RDH16 – Retinol dehydrogenase 16 (all-trans), Bos taurus [A0A3Q1N166]

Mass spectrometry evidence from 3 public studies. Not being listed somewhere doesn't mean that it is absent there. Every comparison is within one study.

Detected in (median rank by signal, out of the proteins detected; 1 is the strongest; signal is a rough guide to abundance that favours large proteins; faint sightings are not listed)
* kidney | rank 520 of 5200 (1 study)

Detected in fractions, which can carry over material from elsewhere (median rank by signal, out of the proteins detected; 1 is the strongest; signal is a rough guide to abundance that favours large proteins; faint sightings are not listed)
* liver, membranes | rank 89 of 1000 (1 study)

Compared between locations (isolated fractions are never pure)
* outer cortex region 1 vs outer cortex region 2 — insoluble fraction of lens cortex fiber cells from bovine lenses — 2.7x lower (n=4)